== Protein changes in human OV81.2 ovarian cancer cells after 24 h of wheldone ==

OV81.2 patient-derived high-grade serous ovarian cancer cells were treated with 1 µM wheldone or with DMSO vehicle for 24 hours. Wheldone, a fungal metabolite, is reported to inhibit the mitotic kinesin KIF11 (Eg5). Loss of KIF11 activity prevents spindle poles from separating and halts cells in mitosis. Whole-cell proteins were measured by label-free mass spectrometry.

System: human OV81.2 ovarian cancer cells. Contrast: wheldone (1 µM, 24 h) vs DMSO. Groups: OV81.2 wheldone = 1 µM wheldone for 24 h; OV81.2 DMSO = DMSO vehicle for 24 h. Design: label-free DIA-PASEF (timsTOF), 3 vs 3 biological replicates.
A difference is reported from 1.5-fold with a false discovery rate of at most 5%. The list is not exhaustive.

Of 7104 proteins tested, 53 were higher and 67 lower in “OV81.2 wheldone” than in “OV81.2 DMSO”.

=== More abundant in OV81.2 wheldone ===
gene,fold,same direction in
NBEAL1,5.9×,2/2
LPCAT2,5×,2/2
AURKA,2.7×,3/3
SPP1,2.5×,3/3
IGFBP6,2.4×,3/3
ITM2B,2.4×,3/3
RNF4,2.3×,3/3
SIDT2,2.3×,3/3
CDT1,2.3×,3/3
KMT5A,2.2×,3/3
GTSE1,2.2×,3/3
TIMP1,2.1×,3/3
UBE2S,2.1×,3/3
TPX2,2.1×,3/3
ANK3,2.1×,2/2
BIRC5,2×,3/3
CST3,2×,3/3
PLK1,2×,3/3
SRGN,2×,3/3
KIFC1,2×,3/3
SERPINE1,1.9×,3/3
PRC1,1.9×,3/3
RNF149,1.9×,3/3
KIF20A,1.9×,3/3
PIMREG,1.9×,3/3
CDCA8,1.9×,3/3
CCNB1,1.8×,3/3
GPBP1,1.7×,3/3
ALG14,1.7×,2/2
NUSAP1,1.7×,3/3
KIF23,1.7×,3/3
MGAT4B,1.7×,3/3
TMEM59,1.7×,3/3
SIPA1L3,1.7×,3/3
EPHA2,1.7×,3/3
CENPF,1.6×,3/3
TMEM38A,1.6×,3/3
ANLN,1.6×,3/3
SLC39A14,1.6×,3/3
KIF18A,1.6×,3/3
MFGE8,1.6×,3/3
HMGCR,1.6×,3/3
RIC8B,1.6×,3/3
MYPN,1.6×,3/3
CEMIP2,1.6×,3/3
D2HGDH,1.6×,3/3
TACC3,1.6×,3/3
GTF3C6,1.6×,3/3
JMJD4,1.6×,3/3
INCENP,1.5×,3/3
KATNA1,1.5×,3/3
B2M,1.5×,3/3
RACGAP1,1.5×,3/3

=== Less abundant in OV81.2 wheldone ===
gene,fold,same direction in
JPH1,3.1×,2/2
SPICE1,3.1×,3/3
FRMD6,3.1×,2/2
MEIS2,2.6×,2/2
GTF2IRD1,2.5×,2/2
THAP4,2.4×,2/2
SLC25A39,2.3×,3/3
CHURC1,2.2×,3/3
MAST3,2.2×,3/3
ZDHHC5,2.1×,3/3
KANK2,2×,3/3
ESCO2,2×,3/3
SNX8,2×,3/3
DDX52,1.9×,3/3
RBM28,1.9×,3/3
CLSPN,1.8×,3/3
PIP4P2,1.8×,3/3
PJA2,1.8×,3/3
CEP78,1.8×,3/3
DDX10,1.8×,3/3
GRAMD1A,1.8×,3/3
ZFYVE21,1.8×,3/3
SENP1,1.8×,3/3
SLC6A6,1.8×,3/3
NOC3L,1.8×,3/3
UBL5,1.8×,3/3
EXO1,1.7×,3/3
CCP110,1.7×,3/3
NTAQ1,1.7×,3/3
PAX9,1.7×,3/3
PDCD11,1.7×,3/3
DNAJC15,1.7×,3/3
TFDP1,1.7×,3/3
ANKRD11,1.7×,3/3
ATF7,1.7×,3/3
NOSIP,1.7×,3/3
FNDC3B,1.7×,3/3
AKAP11,1.7×,3/3
TACC1,1.7×,3/3
RELL1,1.7×,3/3
REST,1.7×,2/2
RPL7L1,1.6×,3/3
ORC6,1.6×,3/3
MLF2,1.6×,3/3
SENP2,1.6×,3/3
DCAF13,1.6×,3/3
ATAD2,1.6×,3/3
BMS1,1.6×,3/3
DDX49,1.6×,3/3
GGA2,1.6×,3/3
ZKSCAN1,1.6×,3/3
PEG10,1.6×,3/3
RNF14,1.6×,3/3
ATG13,1.6×,3/3
PRELID3B,1.6×,3/3
MCM3AP,1.6×,3/3
KEAP1,1.6×,3/3
RAD51AP1,1.6×,3/3
KNOP1,1.6×,3/3
MAGED1,1.6×,3/3
RBM34,1.5×,3/3
FADS2,1.5×,3/3
NIFK,1.5×,3/3
CNST,1.5×,3/3
SPATA20,1.5×,3/3
DCAF1,1.5×,3/3
NOL7,1.5×,3/3

Aurora kinase A, PLK1, cyclin B1, TPX2, survivin, PRC1 and KIFC1 all rise, a set typical of cells accumulating in G2/M. These increases partly reflect the changed cell-cycle distribution of the population. Secreted proteins such as osteopontin, TIMP1 and PAI-1 also increase.